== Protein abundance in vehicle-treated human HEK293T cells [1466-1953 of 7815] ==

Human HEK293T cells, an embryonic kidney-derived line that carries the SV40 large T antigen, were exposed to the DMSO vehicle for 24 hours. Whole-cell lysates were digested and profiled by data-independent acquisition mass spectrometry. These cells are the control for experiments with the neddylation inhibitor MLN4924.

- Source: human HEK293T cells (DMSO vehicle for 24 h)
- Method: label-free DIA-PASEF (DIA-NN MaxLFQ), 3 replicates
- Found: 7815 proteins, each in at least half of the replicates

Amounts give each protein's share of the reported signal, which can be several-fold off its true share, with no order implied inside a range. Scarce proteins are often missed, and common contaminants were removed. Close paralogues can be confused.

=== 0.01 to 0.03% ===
gene	protein_name
AARS2	Alanine--tRNA ligase, mitochondrial
ABAT	4-aminobutyrate aminotransferase, mitochondrial
ACACA	Acetyl-CoA carboxylase 1
ACAD9	Complex I assembly factor ACAD9, mitochondrial
ACOT8	Acyl-coenzyme A thioesterase 8
ACOX1	Peroxisomal acyl-coenzyme A oxidase 1
ACSL3	Fatty acid CoA ligase Acsl3
ACTL6A	Actin-like protein 6A
ACTN2	Alpha-actinin-2
ADD3	Gamma-adducin
ADNP	Activity-dependent neuroprotector homeobox protein
AFDN	Afadin
AGFG1	Arf-GAP domain and FG repeat-containing protein 1
AGL	Glycogen debranching enzyme
AGO3	Protein argonaute-3
AHCTF1	Protein ELYS
AKAP1	A-kinase anchor protein 1, mitochondrial
AKR7A2	Aflatoxin B1 aldehyde reductase member 2
ALCAM	CD166 antigen
ALDH1A2	Retinal dehydrogenase 2
ALDH3A2	Aldehyde dehydrogenase family 3 member A2
ALG5	Dolichyl-phosphate beta-glucosyltransferase
ALG8	Dolichyl pyrophosphate Glc1Man9GlcNAc2 alpha-1,3-glucosyltransferase
ANKFY1	Rabankyrin-5
ANKHD1	Ankyrin repeat and KH domain-containing protein 1
AP1G1	AP-1 complex subunit gamma-1
AP1M1	AP-1 complex subunit mu-1
AP2A2	AP-2 complex subunit alpha-2
AP2M1	AP-2 complex subunit mu
AP3D1	AP-3 complex subunit delta-1
APOO	MICOS complex subunit MIC26
AQR	RNA helicase aquarius
ARG2	Arginase-2, mitochondrial
ARHGEF2	Rho guanine nucleotide exchange factor 2
ARID1B	AT-rich interactive domain-containing protein 1B
ARL1	ADP-ribosylation factor-like protein 1
ASCC3	Activating signal cointegrator 1 complex subunit 3
ASMTL	Probable bifunctional dTTP/UTP pyrophosphatase/methyltransferase protein
ATL3	Atlastin-3
ATP11C	Phospholipid-transporting ATPase IG
ATP13A1	Endoplasmic reticulum transmembrane helix translocase
ATP2B1	Plasma membrane calcium-transporting ATPase 1
ATP6V0D1	V-type proton ATPase subunit d 1
ATP6V1B2	V-type proton ATPase subunit B, brain isoform
ATPAF1	ATP synthase mitochondrial F1 complex assembly factor 1
B3GAT3	Galactosylgalactosylxylosylprotein 3-beta-glucuronosyltransferase 3
BCAT1	Branched-chain-amino-acid aminotransferase, cytosolic
BCKDHA	2-oxoisovalerate dehydrogenase subunit alpha, mitochondrial
BCKDHB	2-oxoisovalerate dehydrogenase subunit beta, mitochondrial
BCKDK	Branched-chain alpha-ketoacid dehydrogenase kinase
BCS1L	Mitochondrial chaperone BCS1
BOP1	Ribosome biogenesis protein BOP1
BRD2	Bromodomain-containing protein 2
BTF3	Transcription factor BTF3
CADM1	Cell adhesion molecule 1
CAPN1	Calpain-1 catalytic subunit
CAPN2	Calpain-2 catalytic subunit
CAPNS1	Calpain small subunit 1
CARNMT1	Carnosine N-methyltransferase
CASK	Peripheral plasma membrane protein CASK
CBX1	Chromobox protein homolog 1
CBX3	Chromobox protein homolog 3
CCDC51	Mitochondrial potassium channel
CD2BP2	CD2 antigen cytoplasmic tail-binding protein 2
CDC123	Translation initiation factor eIF2 assembly protein
CDC23	Cell division cycle protein 23 homolog
CDC40	Pre-mRNA-processing factor 17
CDC73	Parafibromin
CDK11B	Cyclin-dependent kinase 11B
CDKAL1	Threonylcarbamoyladenosine tRNA methylthiotransferase
CELF2	CUGBP Elav-like family member 2
CFAP20	Cilia- and flagella-associated protein 20
CIAPIN1	Anamorsin
CIP2A	Protein CIP2A
CLIC4	Chloride intracellular channel protein 4
CLN5	Bis(monoacylglycero)phosphate synthase CLN5
CLN6	Ceroid-lipofuscinosis neuronal protein 6
CLP1	Polyribonucleotide 5'-hydroxyl-kinase Clp1
CLPB	Mitochondrial disaggregase
CMAS	N-acylneuraminate cytidylyltransferase
CNP	2',3'-cyclic-nucleotide 3'-phosphodiesterase
COMMD4	COMM domain-containing protein 4
COPE	Coatomer subunit epsilon
COPS5	COP9 signalosome complex subunit 5
COPS6	COP9 signalosome complex subunit 6
CPD	Carboxypeptidase D
CPSF7	Cleavage and polyadenylation specificity factor subunit 7
CPT2	Carnitine O-palmitoyltransferase 2, mitochondrial
CPVL	Probable serine carboxypeptidase CPVL
CSTB	Cystatin-B
CSTF2	Cleavage stimulation factor subunit 2
CTPS2	CTP synthase 2
CTTN	Src substrate cortactin
CUL2	Cullin-2
CUL3	Cullin-3
CYB5A	Cytochrome b5
CYB5R1	NADH-cytochrome b5 reductase 1
DDI2	Protein DDI1 homolog 2
DDX41	Probable ATP-dependent RNA helicase DDX41
DDX50	ATP-dependent RNA helicase DDX50
DDX51	ATP-dependent RNA helicase DDX51
DECR1	2,4-dienoyl-CoA reductase [(3E)-enoyl-CoA-producing], mitochondrial
DERA	Deoxyribose-phosphate aldolase
DHCR24	Delta(24)-sterol reductase
DHX16	Pre-mRNA-splicing factor ATP-dependent RNA helicase DHX16
DHX36	ATP-dependent DNA/RNA helicase DHX36
DNAAF5	Dynein axonemal assembly factor 5
DNAJA2	DnaJ homolog subfamily A member 2
DNAJB1	DnaJ homolog subfamily B member 1
DNAJB6	DnaJ homolog subfamily B member 6
DNAJC10	DnaJ homolog subfamily C member 10
DNAJC11	DnaJ homolog subfamily C member 11
DNAJC13	DnaJ homolog subfamily C member 13
DNAJC3	DnaJ homolog subfamily C member 3
DNM3	Dynamin-3
DNTTIP2	Deoxynucleotidyltransferase terminal-interacting protein 2
DPH5	Diphthine methyl ester synthase
DUS3L	tRNA-dihydrouridine(47) synthase [NAD(P)(+)]-like
DUT	Deoxyuridine 5'-triphosphate nucleotidohydrolase, mitochondrial
DYNC1LI1	Cytoplasmic dynein 1 light intermediate chain 1
DYNLT1	Dynein light chain Tctex-type 1
EARS2	Nondiscriminating glutamyl-tRNA synthetase EARS2, mitochondrial
ECHDC1	Ethylmalonyl-CoA decarboxylase
EDC3	Enhancer of mRNA-decapping protein 3
EED	Polycomb protein EED
EIF2A	Eukaryotic translation initiation factor 2A
EIF2B3	Translation initiation factor eIF2B subunit gamma
EIF2D	Eukaryotic translation initiation factor 2D
EIF4A2	Eukaryotic initiation factor 4A-II
ELP1	Elongator complex protein 1
EMC4	ER membrane protein complex subunit 4
EMC7	Endoplasmic reticulum membrane protein complex subunit 7
EML4	Echinoderm microtubule-associated protein-like 4
ERI3	ERI1 exoribonuclease 3
ESYT2	Extended synaptotagmin-2
EXOC2	Exocyst complex component 2
EXOSC1	Exosome complex component CSL4
EXOSC3	Exosome complex component RRP40
EXOSC7	Exosome complex component RRP42
FAF1	FAS-associated factor 1
FAM114A2	Protein FAM114A2
FAM50A	Protein FAM50A
FANCD2	Fanconi anemia group D2 protein
FDFT1	Squalene synthase
FERMT2	Fermitin family homolog 2
FIS1	Mitochondrial fission 1 protein
FKBP5	Peptidyl-prolyl cis-trans isomerase FKBP5
FLOT2	Flotillin-2
FNTA	Protein farnesyltransferase/geranylgeranyltransferase type-1 subunit alpha
FOXK1	Forkhead box protein K1
FTO	Alpha-ketoglutarate-dependent dioxygenase FTO
FTSJ3	pre-rRNA 2'-O-ribose RNA methyltransferase FTSJ3
GAA	Lysosomal alpha-glucosidase
GALM	Galactose mutarotase
GATAD2A	Transcriptional repressor p66-alpha
GCAT	2-amino-3-ketobutyrate coenzyme A ligase, mitochondrial
GCDH	Glutaryl-CoA dehydrogenase, mitochondrial
GGH	Gamma-glutamyl hydrolase
GINS3	DNA replication complex GINS protein PSF3
GLB1	Beta-galactosidase
GLMN	Glomulin
GLUL	Glutamine synthetase
GLYR1	Cytokine-like nuclear factor N-PAC
GNA11	Guanine nucleotide-binding protein subunit alpha-11
GOLT1B	Vesicle transport protein GOT1B
GPAA1	GPI-anchor transamidase component GPAA1
GPD1L	Glycerol-3-phosphate dehydrogenase 1-like protein
GPHN	Gephyrin
GSR	Glutathione reductase, mitochondrial
GTF3C3	General transcription factor 3C polypeptide 3
GTF3C5	General transcription factor 3C polypeptide 5
GTPBP1	GTP-binding protein 1
GTPBP10	GTP-binding protein 10
GUK1	Guanylate kinase
GYG1	Glycogenin-1
HBS1L	HBS1-like protein
HDGF	Hepatoma-derived growth factor
HEATR3	HEAT repeat-containing protein 3
HECTD1	E3 ubiquitin-protein ligase HECTD1
HELLS	Lymphoid-specific helicase
HGS	Hepatocyte growth factor-regulated tyrosine kinase substrate
HK2	Hexokinase-2
HLA-C	HLA class I histocompatibility antigen, C alpha chain
HMGCS1	Hydroxymethylglutaryl-CoA synthase, cytoplasmic
HMOX1	Heme oxygenase 1
HPF1	Histone PARylation factor 1
HSDL1	Inactive hydroxysteroid dehydrogenase-like protein 1
HSPA13	Heat shock 70 kDa protein 13
IFT27	Intraflagellar transport protein 27 homolog
IK	Protein Red
IKBIP	Inhibitor of nuclear factor kappa-B kinase-interacting protein
ILK	Scaffold protein ILK
ILVBL	2-hydroxyacyl-CoA lyase 2
IMP4	U3 small nucleolar ribonucleoprotein protein IMP4
IMPA1	Inositol monophosphatase 1
INTS11	Integrator complex subunit 11
INTS14	Integrator complex subunit 14
INTS3	Integrator complex subunit 3
INTS4	Integrator complex subunit 4
ITGB1	Integrin beta-1
KIF22	Kinesin-like protein KIF22
KIFBP	KIF-binding protein
KPNA4	Importin subunit alpha-3
LAMTOR3	Ragulator complex protein LAMTOR3
LANCL1	Glutathione S-transferase LANCL1
LARP4	La-related protein 4
LARS2	Leucine--tRNA ligase, mitochondrial
LCMT1	Leucine carboxyl methyltransferase 1
LMAN2	Vesicular integral-membrane protein VIP36
LNPK	Endoplasmic reticulum junction formation protein lunapark
LRSAM1	E3 ubiquitin-protein ligase LRSAM1
LSM8	U6 snRNA-associated Sm-like protein LSm8
MAD1L1	Mitotic spindle assembly checkpoint protein MAD1
MAGT1	Dolichyl-diphosphooligosaccharide--protein glycosyltransferase subunit MAGT1
MAIP1	m-AAA protease-interacting protein 1, mitochondrial
MAP2K1	Dual specificity mitogen-activated protein kinase kinase 1
MARCHF5	E3 ubiquitin-protein ligase MARCHF5
MCAT	Malonyl-CoA-acyl carrier protein transacylase, mitochondrial
MCMBP	Mini-chromosome maintenance complex-binding protein
MDN1	Midasin
MED1	Mediator of RNA polymerase II transcription subunit 1
MEMO1	Protein MEMO1
MEPCE	7SK snRNA methylphosphate capping enzyme
METTL1	tRNA (guanine-N(7)-)-methyltransferase
MFAP1	Microfibrillar-associated protein 1
MGME1	Mitochondrial genome maintenance exonuclease 1
MGST3	Glutathione S-transferase 3, mitochondrial
MIA3	Transport and Golgi organization protein 1 homolog
MLEC	Malectin
MMTAG2	Multiple myeloma tumor-associated protein 2
MOV10	Helicase MOV-10
MPHOSPH10	U3 small nucleolar ribonucleoprotein protein MPP10
MPI	Mannose-6-phosphate isomerase
MPP1	55 kDa erythrocyte membrane protein
MPST	3-mercaptopyruvate sulfurtransferase
MRI1	Methylthioribose-1-phosphate isomerase
MRPL22	Large ribosomal subunit protein uL22m
MRPL45	Large ribosomal subunit protein mL45
MRPL48	Large ribosomal subunit protein mL48
MRPL9	Large ribosomal subunit protein bL9m
MRPS17	Small ribosomal subunit protein uS17m
MRPS23	Small ribosomal subunit protein mS23
MRPS25	Small ribosomal subunit protein mS25
MRPS30	Large ribosomal subunit protein mL65
MRPS31	Small ribosomal subunit protein mS31
MRPS35	Small ribosomal subunit protein mS35
MRPS5	Small ribosomal subunit protein uS5m
MTA1	Metastasis-associated protein MTA1
MTCH1	Mitochondrial carrier homolog 1
MTX1	Metaxin-1
MYL6	Myosin light polypeptide 6
MYO1B	Unconventional myosin-Ib
MYO1D	Unconventional myosin-Id
MYO6	Unconventional myosin-VI
NBN	Nibrin
NCAPD3	Condensin-2 complex subunit D3
NCBP2	Nuclear cap-binding protein subunit 2
NCLN	BOS complex subunit NCLN
NCSTN	Nicastrin
NDUFA10	NADH dehydrogenase [ubiquinone] 1 alpha subcomplex subunit 10, mitochondrial
NDUFAF3	NADH dehydrogenase [ubiquinone] 1 alpha subcomplex assembly factor 3
NDUFB5	NADH dehydrogenase [ubiquinone] 1 beta subcomplex subunit 5, mitochondrial
NEFM	Neurofilament medium polypeptide
NELFA	Negative elongation factor A
NELFCD	Negative elongation factor C/D
NIPSNAP3A	Protein NipSnap homolog 3A
NIT2	Omega-amidase NIT2
NME3	Nucleoside diphosphate kinase 3
NOL9	Polynucleotide 5'-hydroxyl-kinase NOL9
NOM1	Nucleolar MIF4G domain-containing protein 1
NT5C3A	Cytosolic 5'-nucleotidase 3A
NUB1	NEDD8 ultimate buster 1
NUDT19	Acyl-coenzyme A diphosphatase NUDT19
NUMA1	Nuclear mitotic apparatus protein 1
NUP133	Nuclear pore complex protein Nup133
NUP153	Nuclear pore complex protein Nup153
NUP160	Nuclear pore complex protein Nup160
NUP214	Nuclear pore complex protein Nup214
NUP50	Nuclear pore complex protein Nup50
NUP58	Nucleoporin p58/p45
NUP85	Nuclear pore complex protein Nup85
OPA1	Dynamin-like GTPase OPA1, mitochondrial
OSBP	Oxysterol-binding protein 1
OSBPL11	Oxysterol-binding protein-related protein 11
OSBPL9	Oxysterol-binding protein-related protein 9
OSGEP	tRNA N6-adenosine threonylcarbamoyltransferase
OXSR1	Serine/threonine-protein kinase OSR1
PAAF1	Proteasomal ATPase-associated factor 1
PAF1	RNA polymerase II-associated factor 1 homolog
PAK2	Serine/threonine-protein kinase PAK 2
PARN	Poly(A)-specific ribonuclease PARN
PBDC1	Protein PBDC1
PBRM1	Protein polybromo-1
PCYOX1	Prenylcysteine oxidase 1
PDCL3	Phosducin-like protein 3
PDK1	[Pyruvate dehydrogenase (acetyl-transferring)] kinase isozyme 1, mitochondrial
PDLIM1	PDZ and LIM domain protein 1
PDLIM7	PDZ and LIM domain protein 7
PDS5B	Sister chromatid cohesion protein PDS5 homolog B
PDXDC1	Pyridoxal-dependent decarboxylase domain-containing protein 1
PDXK	Pyridoxal kinase
PEF1	Peflin
PELO	Protein pelota homolog
PFKM	ATP-dependent 6-phosphofructokinase, muscle type
PFN2	Profilin-2
PGM2	Phosphopentomutase
PGM3	Phosphoacetylglucosamine mutase
PIKFYVE	1-phosphatidylinositol 3-phosphate 5-kinase
PITHD1	PITH domain-containing protein 1
PITPNA	Phosphatidylinositol transfer protein alpha isoform
PKN2	Serine/threonine-protein kinase N2
PLOD2	Procollagen-lysine,2-oxoglutarate 5-dioxygenase 2
PLOD3	Multifunctional procollagen lysine hydroxylase and glycosyltransferase LH3
PLRG1	Pleiotropic regulator 1
POLA2	DNA polymerase alpha subunit B
POLDIP3	Polymerase delta-interacting protein 3
POLR1A	DNA-directed RNA polymerase I subunit RPA1
POLR1B	DNA-directed RNA polymerase I subunit RPA2
POLR1D	DNA-directed RNA polymerases I and III subunit RPAC2
POLR2A	DNA-directed RNA polymerase II subunit RPB1
POLR2C	DNA-directed RNA polymerase II subunit RPB3
POLR2E	DNA-directed RNA polymerases I, II, and III subunit RPABC1
POP1	Ribonucleases P/MRP protein subunit POP1
PPP2R2A	Serine/threonine-protein phosphatase 2A 55 kDa regulatory subunit B alpha isoform
PPP2R5C	Serine/threonine-protein phosphatase 2A 56 kDa regulatory subunit gamma isoform
PPP2R5D	Serine/threonine-protein phosphatase 2A 56 kDa regulatory subunit delta isoform
PPT2	Lysosomal thioesterase PPT2
PRAF2	PRA1 family protein 2
PRCC	Proline-rich protein PRCC
PREB	Guanine nucleotide-exchange factor SEC12
PRPF3	U4/U6 small nuclear ribonucleoprotein Prp3
PRPS2	Ribose-phosphate pyrophosphokinase 2
PRPSAP1	Phosphoribosyl pyrophosphate synthase-associated protein 1
PRXL2A	Peroxiredoxin-like 2A
PSME2	Proteasome activator complex subunit 2
PSMG1	Proteasome assembly chaperone 1
PTK7	Inactive tyrosine-protein kinase 7
PTP4A1	Protein tyrosine phosphatase type IVA 1
PTPN11	Tyrosine-protein phosphatase non-receptor type 11
PTRH2	Peptidyl-tRNA hydrolase 2, mitochondrial
PUM1	Pumilio homolog 1
QPRT	Nicotinate-nucleotide pyrophosphorylase [carboxylating]
RAB14	Ras-related protein Rab-14
RAB1B	Ras-related protein Rab-1B
RAB35	Ras-related protein Rab-35
RABGGTA	Geranylgeranyl transferase type-2 subunit alpha
RADX	RPA-related protein RADX
RAE1	mRNA export factor RAE1
RBFOX2	RNA binding protein fox-1 homolog 2
RBM10	RNA-binding protein 10
RBM12B	RNA-binding protein 12B
RBM15	RNA-binding protein 15
RBM34	RNA-binding protein 34
RDH11	Retinol dehydrogenase 11
RECQL	ATP-dependent DNA helicase Q1
RHEB	GTP-binding protein Rheb
RHOT2	Mitochondrial Rho GTPase 2
RIF1	Telomere-associated protein RIF1
RIOX2	Ribosomal oxygenase 2
RMDN1	Regulator of microtubule dynamics protein 1
RNASEH2A	Ribonuclease H2 subunit A
RNMT	mRNA cap guanine-N(7) methyltransferase
ROCK1	Rho-associated protein kinase 1
RPE	Ribulose-phosphate 3-epimerase
RPL19	Large ribosomal subunit protein eL19
RPL36	Large ribosomal subunit protein eL36
RPP30	Ribonuclease P protein subunit p30
RRP15	RRP15-like protein
RSU1	Ras suppressor protein 1
RTCA	RNA 3'-terminal phosphate cyclase
RTRAF	RNA transcription, translation and transport factor protein
RUFY1	RUN and FYVE domain-containing protein 1
SARS2	Serine--tRNA ligase, mitochondrial
SCAMP4	Secretory carrier-associated membrane protein 4
SCARB1	Scavenger receptor class B member 1
SCARB2	Lysosome membrane protein 2
SCRIB	Protein scribble homolog
SDAD1	Protein SDA1 homolog
SEC23A	Protein transport protein Sec23A
SEC24C	Protein transport protein Sec24C
SEC31A	Protein transport protein Sec31A
SEH1L	Nucleoporin SEH1
SEPHS1	Selenide, water dikinase 1
SEPTIN9	Septin-9
SF3A2	Splicing factor 3A subunit 2
SF3B4	Splicing factor 3B subunit 4
SHMT1	Serine hydroxymethyltransferase, cytosolic
SLC25A17	Peroxisomal membrane protein PMP34
SLC25A22	Mitochondrial glutamate carrier 1
SLC27A4	Long-chain fatty acid transport protein 4
SLC4A1AP	Kanadaptin
SLK	STE20-like serine/threonine-protein kinase
SMC3	Structural maintenance of chromosomes protein 3
SNTB2	Beta-2-syntrophin
SNX4	Sorting nexin-4
SNX9	Sorting nexin-9
SON	Protein SON
SPART	Spartin
SPOUT1	28S rRNA (uridine-N(3))-methyltransferase
SRPK1	SRSF protein kinase 1
SRPRA	Signal recognition particle receptor subunit alpha
STAG2	Cohesin subunit SA-2
STAU1	Double-stranded RNA-binding protein Staufen homolog 1
STEAP3	Metalloreductase STEAP3
STRIP1	Striatin-interacting protein 1
STX12	Syntaxin-12
STX4	Syntaxin-4
STXBP3	Syntaxin-binding protein 3
SUCLA2	Succinate--CoA ligase [ADP-forming] subunit beta, mitochondrial
SUGP2	SURP and G-patch domain-containing protein 2
SUPT6H	Transcription elongation factor SPT6
SUPV3L1	ATP-dependent RNA helicase SUPV3L1, mitochondrial
SYAP1	Synapse-associated protein 1
SYPL1	Synaptophysin-like protein 1
TAB1	TGF-beta-activated kinase 1 and MAP3K7-binding protein 1
TAF15	TATA-binding protein-associated factor 2N
TBC1D4	TBC1 domain family member 4
TBL2	Transducin beta-like protein 2
TCAF1	TRPM8 channel-associated factor 1
TELO2	Telomere length regulation protein TEL2 homolog
TEX10	Testis-expressed protein 10
TFB2M	Dimethyladenosine transferase 2, mitochondrial
TFCP2	Alpha-globin transcription factor CP2
THOC1	THO complex subunit 1
THOC6	THO complex subunit 6
THUMPD3	tRNA (guanine(6)-N(2))-methyltransferase THUMP3
TIGAR	Fructose-2,6-bisphosphatase TIGAR
TIMELESS	Protein timeless homolog
TIMM23	Mitochondrial import inner membrane translocase subunit Tim23
TIPRL	TIP41-like protein
TMED7	Transmembrane emp24 domain-containing protein 7
TMEM205	Transmembrane protein 205
TMOD3	Tropomodulin-3
TMTC3	Protein O-mannosyl-transferase TMTC3
TNPO2	Transportin-2
TP53	Cellular tumor antigen p53
TPD52L1	Tumor protein D53
TPP1	Tripeptidyl-peptidase 1
TRAPPC3	Trafficking protein particle complex subunit 3
TRIP12	E3 ubiquitin-protein ligase TRIP12
TRMT1	tRNA (guanine(26)-N(2))-dimethyltransferase
TRMT112	Multifunctional methyltransferase subunit TRM112-like protein
TRMT1L	tRNA (guanine(27)-N(2))-dimethyltransferase
TRMT6	tRNA (adenine(58)-N(1))-methyltransferase non-catalytic subunit TRM6
TSNAX	Translin-associated protein X
TST	Thiosulfate sulfurtransferase
TWF2	Twinfilin-2
TXNDC12	Thioredoxin domain-containing protein 12
TXNL4A	Thioredoxin-like protein 4A
TXNRD2	Thioredoxin reductase 2, mitochondrial
TYMS	Thymidylate synthase
UBE2O	(E3-independent) E2 ubiquitin-conjugating enzyme
UBE2Q1	Ubiquitin-conjugating enzyme E2 Q1
UBE2V1	Ubiquitin-conjugating enzyme E2 variant 1
UBLCP1	Ubiquitin-like domain-containing CTD phosphatase 1
UFL1	E3 UFM1-protein ligase 1
UGGT1	UDP-glucose:glycoprotein glucosyltransferase 1
UGP2	UTP--glucose-1-phosphate uridylyltransferase
UHRF1	E3 ubiquitin-protein ligase UHRF1
UNC45A	Protein unc-45 homolog A
UQCC1	Ubiquinol-cytochrome c reductase complex assembly factor 1
URB2	Unhealthy ribosome biogenesis protein 2 homolog
UROD	Uroporphyrinogen decarboxylase
USP15	Ubiquitin carboxyl-terminal hydrolase 15
USP19	Ubiquitin carboxyl-terminal hydrolase 19
UTP14A	U3 small nucleolar RNA-associated protein 14 homolog A
UTP3	Something about silencing protein 10
VAC14	Protein VAC14 homolog
VPS25	Vacuolar protein-sorting-associated protein 25
WDR18	WD repeat-containing protein 18
WDR26	WD repeat-containing protein 26
WDR46	WD repeat-containing protein 46
WDR82	WD repeat-containing protein 82
WRNIP1	ATPase WRNIP1
XAB2	Pre-mRNA-splicing factor SYF1
YARS2	Tyrosine--tRNA ligase, mitochondrial
YLPM1	YLP motif-containing protein 1
YTHDC1	YTH domain-containing protein 1
YTHDF1	YTH domain-containing family protein 1
YY1	Transcriptional repressor protein YY1
ZC3H11A	Zinc finger CCCH domain-containing protein 11A
ZC3H14	Zinc finger CCCH domain-containing protein 14
ZC3HC1	Zinc finger C3HC-type protein 1
ZMYM4	Zinc finger MYM-type protein 4
ZNF24	Zinc finger protein 24
ZNF622	Cytoplasmic 60S subunit biogenesis factor ZNF622
ZNF768	Zinc finger protein 768
ZPR1	Zinc finger protein ZPR1